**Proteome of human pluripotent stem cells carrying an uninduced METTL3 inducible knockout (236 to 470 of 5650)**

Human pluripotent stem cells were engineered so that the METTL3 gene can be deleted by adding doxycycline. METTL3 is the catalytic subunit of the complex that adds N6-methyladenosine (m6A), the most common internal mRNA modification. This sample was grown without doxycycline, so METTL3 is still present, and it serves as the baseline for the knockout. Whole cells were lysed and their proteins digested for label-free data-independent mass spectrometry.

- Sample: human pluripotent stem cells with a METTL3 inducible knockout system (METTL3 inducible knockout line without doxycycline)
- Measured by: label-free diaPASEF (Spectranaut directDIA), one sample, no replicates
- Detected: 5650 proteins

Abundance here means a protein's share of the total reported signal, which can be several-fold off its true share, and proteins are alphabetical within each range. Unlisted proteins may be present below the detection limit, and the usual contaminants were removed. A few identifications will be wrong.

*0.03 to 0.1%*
- AASS, Alpha-aminoadipic semialdehyde synthase, mitochondrial [Q9UDR5]
- ACIN1, Apoptotic chromatin condensation inducer in the nucleus [Q9UKV3]
- ACTA1, Actin, alpha skeletal muscle [P68133]
- ACTBL2, Beta-actin-like protein 2 [Q562R1]
- ACTR3, Actin-related protein 3 [P61158]
- ADH5, Alcohol dehydrogenase class-3 [P11766]
- AHNAK, Neuroblast differentiation-associated protein AHNAK [Q09666]
- AK2, Adenylate kinase 2, mitochondrial [P54819]
- ALDH18A1, Delta-1-pyrroline-5-carboxylate synthase [P54886]
- ALYREF, THO complex subunit 4 [Q86V81]
- ANXA1, Annexin A1 [P04083]
- ANXA6, Annexin A6 [P08133]
- APEX1, DNA repair nuclease/redox regulator APEX1 [P27695]
- API5, Apoptosis inhibitor 5 [Q9BZZ5]
- APOE, Apolipoprotein E [P02649]
- APRT, Adenine phosphoribosyltransferase [P07741]
- ARPC4, Actin-related protein 2/3 complex subunit 4 [P59998]
- ATIC, Bifunctional purine biosynthesis protein ATIC [P31939]
- ATP5F1D, ATP synthase F(1) complex subunit delta, mitochondrial [P30049]
- ATP5MG, ATP synthase F(0) complex subunit g, mitochondrial [O75964]
- ATP5PO, ATP synthase peripheral stalk subunit OSCP, mitochondrial [P48047]
- BANF1, Barrier-to-autointegration factor [O75531]
- BASP1, Brain acid soluble protein 1 [P80723]
- BAX, Apoptosis regulator BAX [Q07812]
- BZW1, eIF5-mimic protein 2 [Q7L1Q6]
- CACYBP, Calcyclin-binding protein [Q9HB71]
- CALM1/CALM2/CALM3, Calmodulin-1 [P0DP23]
- CALU, Calumenin [O43852]
- CAND1, Cullin-associated NEDD8-dissociated protein 1 [Q86VP6]
- CAPRIN1, Caprin-1 [Q14444]
- CAPZA1, F-actin-capping protein subunit alpha-1 [P52907]
- CBR1, Carbonyl reductase [NADPH] 1 [P16152]
- CCT2, T-complex protein 1 subunit beta [P78371]
- CCT4, T-complex protein 1 subunit delta [P50991]
- CCT5, T-complex protein 1 subunit epsilon [P48643]
- CCT7, T-complex protein 1 subunit eta [Q99832]
- CDC37, Hsp90 co-chaperone Cdc37 [Q16543]
- CLIC1, Chloride intracellular channel protein 1 [O00299]
- CNN2, Calponin-2 [Q99439]
- COX4I1, Cytochrome c oxidase subunit 4 isoform 1, mitochondrial [P13073]
- COX7A2, Cytochrome c oxidase subunit 7A2, mitochondrial [P14406]
- CPNE4, Copine-4 [Q96A23]
- CRABP1, Cellular retinoic acid-binding protein 1 [P29762]
- CYB5R3, NADH-cytochrome b5 reductase 3 [P00387]
- CYP2S1, Cytochrome P450 2S1 [Q96SQ9]
- DBN1, Drebrin [Q16643]
- DDOST, Dolichyl-diphosphooligosaccharide--protein glycosyltransferase 48 kDa subunit [P39656]
- DDX3Y, ATP-dependent RNA helicase DDX3Y [O15523]
- DDX6, Probable ATP-dependent RNA helicase DDX6 [P26196]
- DHCR24, Delta(24)-sterol reductase [Q15392]
- DHX15, ATP-dependent RNA helicase DHX15 [O43143]
- DLD, Dihydrolipoyl dehydrogenase, mitochondrial [P09622]
- DPPA4, Developmental pluripotency-associated protein 4 [Q7L190]
- DPYSL3, Dihydropyrimidinase-related protein 3 [Q14195]
- DSTN, Destrin [P60981]
- EEF1B2, Elongation factor 1-beta [P24534]
- EEF1D, Elongation factor 1-delta [P29692]
- EIF2S1, Eukaryotic translation initiation factor 2 subunit 1 [P05198]
- EIF3A, Eukaryotic translation initiation factor 3 subunit A [Q14152]
- EIF3C, Eukaryotic translation initiation factor 3 subunit C [Q99613]
- EIF4A3, Eukaryotic initiation factor 4A-III [P38919]
- EIF4E, Eukaryotic translation initiation factor 4E [P06730]
- EIF4G1, Eukaryotic translation initiation factor 4 gamma 1 [Q04637]
- EIF4H, Eukaryotic translation initiation factor 4H [Q15056]
- ELAVL1, ELAV-like protein 1 [Q15717]
- ETF1, Eukaryotic peptide chain release factor subunit 1 [P62495]
- EZR, Ezrin [P15311]
- FAU, Ubiquitin-like FUBI-ribosomal protein eS30 fusion protein [P62861]
- FBL, rRNA 2'-O-methyltransferase fibrillarin [P22087]
- FEN1, Flap endonuclease 1 [P39748]
- FLNB, Filamin-B [O75369]
- FUBP1, Far upstream element-binding protein 1 [Q96AE4]
- G3BP1, Ras GTPase-activating protein-binding protein 1 [Q13283]
- GANAB, Neutral alpha-glucosidase AB [Q14697]
- GDI2, Rab GDP dissociation inhibitor beta [P50395]
- GLO1, Lactoylglutathione lyase [Q04760]
- GNB1, Guanine nucleotide-binding protein G(I)/G(S)/G(T) subunit beta-1 [P62873]
- GPI, Glucose-6-phosphate isomerase [P06744]
- H3C1, Histone H3.1 [P68431]
- H4C1, Histone H4 [P62805]
- HDAC1, Histone deacetylase 1 [Q13547]
- HMGB1, High mobility group protein B1 [P09429]
- HMGB3, High mobility group protein B3 [O15347]
- HMGCS1, Hydroxymethylglutaryl-CoA synthase, cytoplasmic [Q01581]
- HNRNPAB, Heterogeneous nuclear ribonucleoprotein A/B [Q99729]
- HNRNPF, Heterogeneous nuclear ribonucleoprotein F [P52597]
- HNRNPL, Heterogeneous nuclear ribonucleoprotein L [P14866]
- HNRNPR, Heterogeneous nuclear ribonucleoprotein R [O43390]
- HSPA4L, Heat shock 70 kDa protein 4L [O95757]
- HSPH1, Heat shock protein 105 kDa [Q92598]
- HYOU1, Hypoxia up-regulated protein 1 [Q9Y4L1]
- IDH3A, Isocitrate dehydrogenase [NAD] subunit alpha, mitochondrial [P50213]
- IGF2BP1, Insulin-like growth factor 2 mRNA-binding protein 1 [Q9NZI8]
- IGF2BP3, Insulin-like growth factor 2 mRNA-binding protein 3 [O00425]
- ILF3, Interleukin enhancer-binding factor 3 [Q12906]
- IMPDH2, Inosine-5'-monophosphate dehydrogenase 2 [P12268]
- IPO5, Importin-5 [O00410]
- KARS1, Lysine--tRNA ligase [Q15046]
- KHDRBS1, KH domain-containing, RNA-binding, signal transduction-associated protein 1 [Q07666]
- KPNA2, Importin subunit alpha-1 [P52292]
- KRT19, Keratin, type I cytoskeletal 19 [P08727]
- L1TD1, LINE-1 type transposase domain-containing protein 1 [Q5T7N2]
- LAMP1, Lysosome-associated membrane glycoprotein 1 [P11279]
- LMAN2, Vesicular integral-membrane protein VIP36 [Q12907]
- LMNA, Prelamin-A/C [P02545]
- LMNB1, Lamin-B1 [P20700]
- LRPPRC, Leucine-rich PPR motif-containing protein, mitochondrial [P42704]
- LRRC59, Leucine-rich repeat-containing protein 59 [Q96AG4]
- LSM3, U6 snRNA-associated Sm-like protein LSm3 [P62310]
- MARCKS, Myristoylated alanine-rich C-kinase substrate [P29966]
- MAT2A, S-adenosylmethionine synthase isoform type-2 [P31153]
- MCM2, DNA replication licensing factor MCM2 [P49736]
- MCM3, DNA replication licensing factor MCM3 [P25205]
- MCM5, DNA replication licensing factor MCM5 [P33992]
- MCM6, DNA replication licensing factor MCM6 [Q14566]
- MT-CO2, Cytochrome c oxidase subunit 2 [P00403]
- MYH10, Myosin-10 [P35580]
- MYH9, Myosin-9 [P35579]
- MYL12B, Myosin regulatory light chain 12B [O14950]
- MYL6, Myosin light polypeptide 6 [P60660]
- MYL6B, Myosin light chain 6B [P14649]
- NACA, Nascent polypeptide-associated complex subunit alpha, muscle-specific form [E9PAV3]
- NAP1L4, Nucleosome assembly protein 1-like 4 [Q99733]
- NME1, Nucleoside diphosphate kinase A [P15531]
- NOLC1, Nucleolar and coiled-body phosphoprotein 1 [Q14978]
- NONO, Non-POU domain-containing octamer-binding protein [Q15233]
- NOP2, 28S rRNA (cytosine(4447)-C(5))-methyltransferase [P46087]
- NOP58, Nucleolar protein 58 [Q9Y2X3]
- NUDC, Nuclear migration protein nudC [Q9Y266]
- OAT, Ornithine aminotransferase, mitochondrial [P04181]
- PAFAH1B2, Platelet-activating factor acetylhydrolase IB subunit alpha2 [P68402]
- PARK7, Parkinson disease protein 7 [Q99497]
- PDHA1, Pyruvate dehydrogenase E1 component subunit alpha, somatic form, mitochondrial [P08559]
- PDHB, Pyruvate dehydrogenase E1 component subunit beta, mitochondrial [P11177]
- PFAS, Phosphoribosylformylglycinamidine synthase [O15067]
- PGRMC1, Membrane-associated progesterone receptor component 1 [O00264]
- PLEC, Plectin [Q15149]
- PLS3, Plastin-3 [P13797]
- PNP, Purine nucleoside phosphorylase [P00491]
- PPP1CA, Serine/threonine-protein phosphatase PP1-alpha catalytic subunit [P62136]
- PPP2CA, Serine/threonine-protein phosphatase 2A catalytic subunit alpha isoform [P67775]
- PPP2R1A, Serine/threonine-protein phosphatase 2A 65 kDa regulatory subunit A alpha isoform [P30153]
- PRKDC, DNA-dependent protein kinase catalytic subunit [P78527]
- PRMT1, Protein arginine N-methyltransferase 1 [Q99873]
- PSAP, Prosaposin [P07602]
- PSIP1, PC4 and SFRS1-interacting protein [O75475]
- PSMA1, Proteasome subunit alpha type-1 [P25786]
- PSMA6, Proteasome subunit alpha type-6 [P60900]
- PSMB4, Proteasome subunit beta type-4 [P28070]
- PSMC2, 26S proteasome regulatory subunit 7 [P35998]
- PSMC3, 26S proteasome regulatory subunit 6A [P17980]
- PSMC5, 26S proteasome regulatory subunit 8 [P62195]
- PSME1, Proteasome activator complex subunit 1 [Q06323]
- PSME3, Proteasome activator complex subunit 3 [P61289]
- PTBP1, Polypyrimidine tract-binding protein 1 [P26599]
- RAB1B, Ras-related protein Rab-1B [Q9H0U4]
- RAB5A, Ras-related protein Rab-5A [P20339]
- RAB7A, Ras-related protein Rab-7a [P51149]
- RAC1, Ras-related C3 botulinum toxin substrate 1 [P63000]
- RAD23B, UV excision repair protein RAD23 homolog B [P54727]
- RANBP1, Ran-specific GTPase-activating protein [P43487]
- RAPGEF1, Rap guanine nucleotide exchange factor 1 [Q13905]
- RBM8A, RNA-binding protein 8A [Q9Y5S9]
- RPL13, Large ribosomal subunit protein eL13 [P26373]
- RPL14, Large ribosomal subunit protein eL14 [P50914]
- RPL21, Large ribosomal subunit protein eL21 [P46778]
- RPL3, Large ribosomal subunit protein uL3 [P39023]
- RPL34, Large ribosomal subunit protein eL34 [P49207]
- RPL36A, Large ribosomal subunit protein eL42 [P83881]
- RPL38, Large ribosomal subunit protein eL38 [P63173]
- RPL5, Large ribosomal subunit protein uL18 [P46777]
- RPLP2, Large ribosomal subunit protein P2 [P05387]
- RPN2, Dolichyl-diphosphooligosaccharide--protein glycosyltransferase subunit 2 [P04844]
- RPS11, Small ribosomal subunit protein uS17 [P62280]
- RPS14, Small ribosomal subunit protein uS11 [P62263]
- RPS17, Small ribosomal subunit protein eS17 [P08708]
- RPS24, Small ribosomal subunit protein eS24 [P62847]
- RPS27L, Ribosomal protein eS27-like [Q71UM5]
- RSL1D1, Ribosomal L1 domain-containing protein 1 [O76021]
- RUVBL1, RuvB-like 1 [Q9Y265]
- RUVBL2, RuvB-like 2 [Q9Y230]
- S100A4, Protein S100-A4 [P26447]
- S100A6, Protein S100-A6 [P06703]
- SAFB, Scaffold attachment factor B1 [Q15424]
- SAR1B, Small COPII coat GTPase SAR1B [Q9Y6B6]
- SARNP, SAP domain-containing ribonucleoprotein [P82979]
- SARS1, Serine--tRNA ligase, cytoplasmic [P49591]
- SERPINB9, Serpin B9 [P50453]
- SF3B2, Splicing factor 3B subunit 2 [Q13435]
- SHMT2, Serine hydroxymethyltransferase, mitochondrial [P34897]
- SKP1, S-phase kinase-associated protein 1 [P63208]
- SLC25A5, ADP/ATP translocase 2 [P05141]
- SLC2A3, Solute carrier family 2, facilitated glucose transporter member 3 [P11169]
- SLC3A2, Amino acid transporter heavy chain SLC3A2 [P08195]
- SMARCA1, SWI/SNF-related matrix-associated actin-dependent regulator of chromatin subfamily A member 1 [P28370]
- SND1, Staphylococcal nuclease domain-containing protein 1 [Q7KZF4]
- SNRPA, U1 small nuclear ribonucleoprotein A [P09012]
- SNRPD2, Small nuclear ribonucleoprotein Sm D2 [P62316]
- SNU13, NHP2-like protein 1 [P55769]
- SRP9, Signal recognition particle 9 kDa protein [P49458]
- SRSF2, Serine/arginine-rich splicing factor 2 [Q01130]
- SRSF9, Serine/arginine-rich splicing factor 9 [Q13242]
- SSRP1, FACT complex subunit SSRP1 [Q08945]
- STMN1, Stathmin [P16949]
- SUB1, Activated RNA polymerase II transcriptional coactivator p15 [P53999]
- SUPT16H, FACT complex subunit SPT16 [Q9Y5B9]
- TAGLN2, Transgelin-2 [P37802]
- TALDO1, Transaldolase [P37837]
- TARDBP, TAR DNA-binding protein 43 [Q13148]
- TARS1, Threonine--tRNA ligase 1, cytoplasmic [P26639]
- TIAL1, Nucleolysin TIAR [Q01085]
- TMED10, Transmembrane emp24 domain-containing protein 10 [P49755]
- TMED9, Transmembrane emp24 domain-containing protein 9 [Q9BVK6]
- TMPO, Lamina-associated polypeptide 2, isoform alpha [P42166]
- TMSB10, Thymosin beta-10 [P63313]
- TMSB4X, Thymosin beta-4 [P62328]
- TNPO1, Transportin-1 [Q92973]
- TOMM40, Mitochondrial import receptor subunit TOM40 homolog [O96008]
- TOP1, DNA topoisomerase 1 [P11387]
- TOP2A, DNA topoisomerase 2-alpha [P11388]
- TRA2B, Transformer-2 protein homolog beta [P62995]
- TUBB, Tubulin beta chain [P07437]
- TXNDC12, Thioredoxin domain-containing protein 12 [O95881]
- U2AF2, Splicing factor U2AF 65 kDa subunit [P26368]
- UBA1, Ubiquitin-like modifier-activating enzyme 1 [P22314]
- UBE2L3, Ubiquitin-conjugating enzyme E2 L3 [P68036]
- UBE2V1, Ubiquitin-conjugating enzyme E2 variant 1 [Q13404]
- UBE2V2, Ubiquitin-conjugating enzyme E2 variant 2 [Q15819]
- USP14, Ubiquitin carboxyl-terminal hydrolase 14 [P54578]
- VAT1, Synaptic vesicle membrane protein VAT-1 homolog [Q99536]
- VDAC1, Non-selective voltage-gated ion channel VDAC1 [P21796]
- VDAC3, Non-selective voltage-gated ion channel VDAC3 [Q9Y277]
- WDR1, WD repeat-containing protein 1 [O75083]
- YARS1, Tyrosine--tRNA ligase, cytoplasmic [P54577]
- YWHAG, 14-3-3 protein gamma [P61981]